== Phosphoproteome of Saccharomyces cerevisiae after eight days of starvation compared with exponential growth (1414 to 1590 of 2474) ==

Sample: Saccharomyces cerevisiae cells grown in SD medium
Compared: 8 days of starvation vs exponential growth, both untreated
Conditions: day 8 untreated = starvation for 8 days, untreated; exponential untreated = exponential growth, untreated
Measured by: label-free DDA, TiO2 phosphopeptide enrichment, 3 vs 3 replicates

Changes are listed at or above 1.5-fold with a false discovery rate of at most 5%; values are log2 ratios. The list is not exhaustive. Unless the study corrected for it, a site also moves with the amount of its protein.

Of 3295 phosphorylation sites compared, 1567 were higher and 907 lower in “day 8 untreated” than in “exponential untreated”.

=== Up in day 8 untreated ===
PCT1 S16 – Choline-phosphate cytidylyltransferase [P13259]	+1.9, 3/3 agree
YEF3 S1040 – Elongation factor 3A [P16521]	+1.9, 3/3 agree
TOR2 S2013 – Serine/threonine-protein kinase TOR2 [P32600]	+1.9, 3/3 agree
LEU1 S82 – 3-isopropylmalate dehydratase [P07264]	+1.9, 3/3 agree
SEC31 S997 – Protein transport protein SEC31 [P38968]	+1.9, 3/3 agree
EIS1 S710 – Eisosome protein 1 [Q05050]	+1.9, 3/3 agree
PXR1 S230 – Protein PXR1 [P53335]	+1.9, 3/3 agree
SNU114 T88 – Pre-mRNA-splicing factor SNU114 [P36048]	+1.9, 3/3 agree
PCL8 S145 – PHO85 cyclin-8 [Q08966]	+1.9, 3/3 agree
MAM3 S527 – Protein MAM3 [Q12296]	+1.9, 3/3 agree
STP4 T191 – Zinc finger protein STP4 [Q07351]	+1.9, 3/3 agree
CYC8 S939 – General transcriptional corepressor CYC8 [P14922]	+1.9, 3/3 agree
CUE5 S351 – Ubiquitin-binding protein CUE5 [Q08412]	+1.9, 3/3 agree
PSP2 S340 – Protein PSP2 [P50109]	+1.9, 3/3 agree
SAP155 S55 – SIT4-associating protein SAP155 [P43612]	+1.9, 3/3 agree
HSP12 S24 – 12 kDa heat shock protein [P22943]	+1.9, 3/3 agree
HOS4 S698 – Protein HOS4 [P40480]	+1.9, 3/3 agree
PTK2 S69 – Serine/threonine-protein kinase PTK2/STK2 [P47116]	+1.9, 3/3 agree
NVJ2 S640 – Nucleus-vacuole junction protein 2 [Q06833]	+1.9, 3/3 agree
CDC37 S17 – Hsp90 co-chaperone Cdc37 [P06101]	+1.9, 3/3 agree
ENT4 S163 – Epsin-4 [Q07872]	+1.9, 2/2 agree
GIP4 S499 – GLC7-interacting protein 4 [P39732]	+1.9, 3/3 agree
VNX1 S32 – Low affinity vacuolar monovalent cation/H(+) antiporter [P42839]	+1.9, 3/3 agree
MRH1 T295 – Protein MRH1 [Q12117]	+1.9, 3/3 agree
NNK1 T68 – Nitrogen network kinase 1 [P36003]	+1.9, 3/3 agree
SNT1 S96 – Probable DNA-binding protein SNT1 [P25357]	+1.9, 2/2 agree
AIM21 S623 – Altered inheritance of mitochondria protein 21 [P40563]	+1.9, 3/3 agree
YGR127W S301 – Uncharacterized protein YGR127W [P53275]	+1.9, 3/3 agree
COX20 S142 – Cytochrome c oxidase assembly protein COX20, mitochondrial [Q04935]	+1.9, 3/3 agree
BBC1 T895 – Myosin tail region-interacting protein MTI1 [P47068]	+1.9, 3/3 agree
RBS1 T171 – RNA-binding suppressor of PAS kinase protein 1 [Q05672]	+1.8, 3/3 agree
SEC31 T1050 – Protein transport protein SEC31 [P38968]	+1.8, 3/3 agree
FUN26 S31 – Nucleoside transporter FUN26 [P31381]	+1.8, 2/2 agree
RPH1 S575 – DNA damage-responsive transcriptional repressor RPH1 [P39956]	+1.8, 3/3 agree
HBT1 S962 – Protein HBT1 [Q07653]	+1.8, 3/3 agree
AKL1 S1048 – Serine/threonine-protein kinase AKL1 [P38080]	+1.8, 3/3 agree
SET2 S10 – Histone-lysine N-methyltransferase, H3 lysine-36 specific [P46995]	+1.8, 3/3 agree
RGD1 S345 – RHO GTPase-activating protein RGD1 [P38339]	+1.8, 3/3 agree
EIS1 S168 – Eisosome protein 1 [Q05050]	+1.8, 3/3 agree
YBP1 S552 – YAP1-binding protein 1 [P38315]	+1.8, 3/3 agree
PKH2 S51 – Serine/threonine-protein kinase PKH2 [Q12236]	+1.8, 3/3 agree
TSL1 S135 – Trehalose synthase complex regulatory subunit TSL1 [P38427]	+1.8, 3/3 agree
CRN1 S410 – Coronin-like protein [Q06440]	+1.8, 2/2 agree
TY1B-PL S10 – Transposon Ty1-PL Gag-Pol polyprotein [Q12414]	+1.8, 3/3 agree
ACF4 T239 – Assembly-complementing factor 4 [P47129]	+1.8, 3/3 agree
ROM2 S383 – RHO1 GDP-GTP exchange protein 2 [P51862]	+1.8, 3/3 agree
YGR250C S485 – Uncharacterized RNA-binding protein YGR250C [P53316]	+1.8, 3/3 agree
SAP1 S397 – Protein SAP1 [P39955]	+1.8, 3/3 agree
NPR1 S357 – Nitrogen permease reactivator protein [P22211]	+1.8, 3/3 agree
YPL247C S65 – WD repeat-containing protein YPL247C [Q12523]	+1.8, 3/3 agree
AIM21 S625 – Altered inheritance of mitochondria protein 21 [P40563]	+1.8, 3/3 agree
DOT1 S219 – Histone-lysine N-methyltransferase, H3 lysine-79 specific [Q04089]	+1.8, 3/3 agree
NEW1 S1146 – [NU+] prion formation protein 1 [Q08972]	+1.8, 3/3 agree
SNF7 S213 – Vacuolar-sorting protein SNF7 [P39929]	+1.8, 3/3 agree
LSP1 S59 – Sphingolipid long chain base-responsive protein LSP1 [Q12230]	+1.8, 3/3 agree
PTK2 S57 – Serine/threonine-protein kinase PTK2/STK2 [P47116]	+1.8, 3/3 agree
CRN1 T520 – Coronin-like protein [Q06440]	+1.8, 3/3 agree
HOS4 S38 – Protein HOS4 [P40480]	+1.8, 3/3 agree
GPB1 S692 – Guanine nucleotide-binding protein subunit beta 1 [Q08886]	+1.8, 3/3 agree

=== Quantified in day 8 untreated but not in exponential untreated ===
KCS1 S644 – Inositol hexakisphosphate kinase 1 [Q12494]	3/3 replicates
SGV1 T405 – Serine/threonine-protein kinase BUR1 [P23293]	3/3 replicates
PFK26 T648 – 6-phosphofructo-2-kinase 1 [P40433]	3/3 replicates
APL5 S700 and/or S703 – AP-3 complex subunit delta [Q08951]	3/3 replicates
HRK1 S543 – Serine/threonine-protein kinase HRK1 [Q08732]	3/3 replicates
REG1 T974 – Resistance to glucose repression protein 1 [Q00816]	3/3 replicates
GLN3 S251 – Nitrogen regulatory protein GLN3 [P18494]	3/3 replicates
YGR126W S188 – Uncharacterized protein YGR126W [P53274]	3/3 replicates
REG1 S925 – Resistance to glucose repression protein 1 [Q00816]	3/3 replicates
EIS1 S431 – Eisosome protein 1 [Q05050]	3/3 replicates
TPA1 T315 – Prolyl 3,4-dihydroxylase TPA1 [P40032]	3/3 replicates
HXK1 S293 – Hexokinase-1 [P04806]	3/3 replicates
SYF2 S55 – Pre-mRNA-splicing factor SYF2 [P53277]	3/3 replicates
SEC53 S144 – Phosphomannomutase [P07283]	3/3 replicates
TBF1 T353 – Protein TBF1 [Q02457]	3/3 replicates
CAF4 S403 – CCR4-associated factor 4 [P36130]	3/3 replicates
LSP1 S41 – Sphingolipid long chain base-responsive protein LSP1 [Q12230]	3/3 replicates
SNT1 S416 – Probable DNA-binding protein SNT1 [P25357]	3/3 replicates
PFK26 S795 – 6-phosphofructo-2-kinase 1 [P40433]	3/3 replicates
NPR3 S335 – Nitrogen permease regulator 3 [P38742]	3/3 replicates
BUL1 T94 – Ubiquitin ligase-binding protein BUL1 [P48524]	3/3 replicates
GUT2 S304 – Glycerol-3-phosphate dehydrogenase, mitochondrial [P32191]	3/3 replicates
LHP1 S259 – La protein homolog [P33399]	3/3 replicates
YKL023W S155 – Uncharacterized protein YKL023W [P36103]	3/3 replicates
DCS2 S346 – Inactive diphosphatase DCS2 [Q12123]	3/3 replicates
FUN12 T416 – Eukaryotic translation initiation factor 5B [P39730]	3/3 replicates
SHM2 S385 – Serine hydroxymethyltransferase, cytosolic [P37291]	3/3 replicates
MTC5 S988 – Maintenance of telomere capping protein 5 [Q03897]	3/3 replicates
SKY1 S410 – Serine/threonine-protein kinase SKY1 [Q03656]	3/3 replicates
UIP4 S131 – ULP1-interacting protein 4 [Q08926]	3/3 replicates
AKL1 S950 – Serine/threonine-protein kinase AKL1 [P38080]	3/3 replicates
OXR1 S178 – Oxidation resistance protein 1 [Q08952]	3/3 replicates
ARB1 S467 – ABC transporter ATP-binding protein ARB1 [P40024]	3/3 replicates
SIS2 T84 – Phosphopantothenoylcysteine decarboxylase subunit SIS2 [P36024]	3/3 replicates
ESS1 T107 – Peptidyl-prolyl cis-trans isomerase ESS1 [P22696]	3/3 replicates
SAM2 S203 – S-adenosylmethionine synthase 2 [P19358]	3/3 replicates
YAT2 S752 – Carnitine O-acetyltransferase YAT2 [P40017]	3/3 replicates
EIS1 S781 – Eisosome protein 1 [Q05050]	3/3 replicates
NPR3 T331 – Nitrogen permease regulator 3 [P38742]	3/3 replicates
BUD16 S9 – Putative pyridoxal kinase BUD16 [P39988]	3/3 replicates
PGK1 S130 – Phosphoglycerate kinase [P00560]	3/3 replicates
COT1 S396 – Vacuolar zinc transporter COT1 [P32798]	3/3 replicates
LYS21 S409 – Homocitrate synthase, mitochondrial [Q12122]	3/3 replicates
TFC3 S434 – Transcription factor tau 138 kDa subunit [P34111]	3/3 replicates
IRA2 S566 – Inhibitory regulator protein IRA2 [P19158]	3/3 replicates
AIM21 S206 – Altered inheritance of mitochondria protein 21 [P40563]	3/3 replicates
NPR3 S1004 – Nitrogen permease regulator 3 [P38742]	3/3 replicates
PDC1 T514 – Pyruvate decarboxylase isozyme 1 [P06169]	3/3 replicates
SYF2 S61 – Pre-mRNA-splicing factor SYF2 [P53277]	3/3 replicates
BRO1 T532 – Vacuolar-sorting protein BRO1 [P48582]	3/3 replicates
SEC21 T637 – Coatomer subunit gamma [P32074]	3/3 replicates
NPR3 S515 – Nitrogen permease regulator 3 [P38742]	3/3 replicates
NMA1 S113 and/or S117 – Nicotinamide/nicotinic acid mononucleotide adenylyltransferase 1 [Q06178]	3/3 replicates
TDA1 T484 – Serine/threonine-protein kinase TDA1 [Q03533]	3/3 replicates
SAP1 S426 – Protein SAP1 [P39955]	3/3 replicates
HRK1 S133 – Serine/threonine-protein kinase HRK1 [Q08732]	3/3 replicates
VPS13 S1695 – Intermembrane lipid transfer protein VPS13 [Q07878]	3/3 replicates
RTK1 S345 – Probable serine/threonine-protein kinase RTK1 [Q12100]	3/3 replicates
RPN11 T262 – Ubiquitin carboxyl-terminal hydrolase RPN11 [P43588]	3/3 replicates

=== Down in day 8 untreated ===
AVT1 S58 – Vacuolar amino acid transporter 1 [P47082]	-1.8, 2/2 agree
ARF1 S147 – ADP-ribosylation factor 1 [P11076]	-1.8, 2/2 agree
CDC3 S503 – Cell division control protein 3 [P32457]	-1.8, 3/3 agree
YDR239C S74 – Uncharacterized protein YDR239C [Q03780]	-1.8, 3/3 agree
SIR4 S1134 – Regulatory protein SIR4 [P11978]	-1.8, 2/2 agree
SNF2 S1375 – Transcription regulatory protein SNF2 [P22082]	-1.8, 3/3 agree
SWH1 S490 – Oxysterol-binding protein homolog 1 [P35845]	-1.8, 3/3 agree
ASK10 S638 – Activator of SKN7 protein 10 [P48361]	-1.8, 3/3 agree
GPP1 S9 – Glycerol-1-phosphate phosphohydrolase 1 [P41277]	-1.8, 3/3 agree
PEX19 S62 – Peroxisomal membrane protein import receptor PEX19 [Q07418]	-1.8, 3/3 agree
NRP1 S455 – Putative RNA-binding protein involved in heterochromatin assembly [P32770]	-1.8, 3/3 agree
QDR2 S40 – Quinidine resistance protein 2 [P40474]	-1.8, 3/3 agree
CDC24 S741 – Cell division control protein 24 [P11433]	-1.8, 2/2 agree
RTC1 S1089 – Restriction of telomere capping protein 1 [Q08281]	-1.8, 3/3 agree
PKC1 S761 – Protein kinase C-like 1 [P24583]	-1.8, 2/2 agree
SEC16 S678 – COPII coat assembly protein SEC16 [P48415]	-1.8, 3/3 agree
GTT3 S116 – Glutathione transferase 3 [P39996]	-1.7, 3/3 agree
BCH2 S568 – Protein BCH2 [P36122]	-1.7, 3/3 agree
FYV8 S56 – Protein FYV8 [P46949]	-1.7, 2/2 agree
MAK11 S376 – Protein MAK11 [P20484]	-1.7, 3/3 agree
MDS3 S934 – Negative regulator of sporulation MDS3 [P53094]	-1.7, 3/3 agree
PNS1 S57 – Protein PNS1 [Q12412]	-1.7, 2/2 agree
FMP27 T2020 – Protein FMP27, mitochondrial [Q06179]	-1.7, 3/3 agree
SEC3 S43 – Exocyst complex component SEC3 [P33332]	-1.7, 3/3 agree
ESC1 S526 – Silent chromatin protein ESC1 [Q03661]	-1.7, 3/3 agree
MSC3 S390 – Meiotic sister-chromatid recombination protein 3 [Q05812]	-1.7, 3/3 agree
BUD3 S794 – Bud site selection protein 3 [P25558]	-1.7, 3/3 agree
ABF1 T189 – ARS-binding factor 1 [P14164]	-1.7, 3/3 agree
MKS1 S264 – Negative regulator of RAS-cAMP pathway [P34072]	-1.7, 3/3 agree
UBP2 S907 – Ubiquitin carboxyl-terminal hydrolase 2 [Q01476]	-1.7, 2/2 agree
KIN1 S612 – Serine/threonine protein kinase KIN1 [P13185]	-1.7, 2/2 agree
YNR014W S136 – Uncharacterized protein YNR014W [P53719]	-1.7, 3/3 agree
YHR097C S69 – Uncharacterized protein YHR097C [P38809]	-1.7, 3/3 agree
EIS1 T720 – Eisosome protein 1 [Q05050]	-1.7, 3/3 agree
SAK1 S754 – SNF1-activating kinase 1 [P38990]	-1.7, 2/2 agree
AVT1 S8 – Vacuolar amino acid transporter 1 [P47082]	-1.7, 3/3 agree
SEG1 S65 – Eisosome protein SEG1 [Q04279]	-1.7, 2/2 agree
ASH1 S56 – Transcriptional regulatory protein ASH1 [P34233]	-1.7, 3/3 agree
IST2 S757 – Increased sodium tolerance protein 2 [P38250]	-1.7, 3/3 agree
HEK2 S360 – Heterogeneous nuclear rnp K-like protein 2 [P38199]	-1.7, 2/2 agree
ROD1 S725 – Protein ROD1 [Q02805]	-1.7, 3/3 agree
VSB1 S152 – Vacuolar basic amino acid transporter VSB1 [P53273]	-1.7, 3/3 agree
ZRG8 S676 – Zinc-regulated protein 8 [P40021]	-1.7, 3/3 agree
FPK1 S339 – Flippase kinase 1 [P53739]	-1.7, 2/2 agree
VHS2 S177 – Protein VHS2 [P40463]	-1.7, 2/2 agree
SSK1 S673 – Osmolarity two-component system protein SSK1 [Q07084]	-1.7, 3/3 agree
NVJ2 S669 – Nucleus-vacuole junction protein 2 [Q06833]	-1.7, 3/3 agree
DNF1 S1545 – Phospholipid-transporting ATPase DNF1 [P32660]	-1.7, 3/3 agree
SNG1 T91 – Nitrosoguanidine resistance protein SNG1 [P46950]	-1.7, 2/2 agree
ECM3 S338 – Protein ECM3 [Q99252]	-1.7, 2/2 agree
RGC1 S1048 – Regulator of the glycerol channel 1 [Q06108]	-1.7, 3/3 agree
BIR1 S477 – Chromosomal passenger complex protein BIR1 [P47134]	-1.7, 3/3 agree
TSL1 S157 – Trehalose synthase complex regulatory subunit TSL1 [P38427]	-1.7, 3/3 agree
SYH1 S347 – SMY2 homolog 2 [Q02875]	-1.7, 3/3 agree
KIN2 S888 – Serine/threonine-protein kinase KIN2 [P13186]	-1.7, 2/2 agree
BOI2 S28 – BEM1-interacting protein 2 [P39969]	-1.6, 3/3 agree
INP53 S1035 – Polyphosphatidylinositol phosphatase INP53 [Q12271]	-1.6, 2/2 agree
TCO89 S107 – Target of rapamycin complex 1 subunit TCO89 [Q08921]	-1.6, 2/2 agree
BOI1 S104 – BEM1-interacting protein 1 [P38041]	-1.6, 3/3 agree